Title: Schizosaccharomyces pombe Putative ATP-dependent RNA helicase ste13 (ste13) [Q09181]

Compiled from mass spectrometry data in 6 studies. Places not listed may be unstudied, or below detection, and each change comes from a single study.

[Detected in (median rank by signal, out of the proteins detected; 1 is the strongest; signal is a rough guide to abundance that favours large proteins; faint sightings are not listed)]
cultured cells	rank 420 of 1800 (4 studies, 290 to 560)

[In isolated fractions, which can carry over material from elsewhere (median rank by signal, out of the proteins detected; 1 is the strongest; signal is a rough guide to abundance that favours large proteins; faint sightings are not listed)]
cultured cells, culture medium	rank 250 of 2800 (1 study)

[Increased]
thiamine (4 h, slp1 repression) vs 0 h, in fission yeast p41-nmt1:slp1 cells grown in EMM: 1.5x (n=4)
thiamine (5 h, slp1 repression) vs 0 h, in fission yeast p41-nmt1:slp1 cells grown in EMM: 1.6x (n=4)
thiamine (6 h, slp1 repression) vs 0 h, in fission yeast p41-nmt1:slp1 cells grown in EMM: 1.7x (n=4)

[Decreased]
phosphate-free medium for 12 h vs before starvation, in Schizosaccharomyces pombe whole-cell lysates: 1.5x
phosphate-free medium for 24 h vs before starvation, in Schizosaccharomyces pombe whole-cell lysates: 1.8x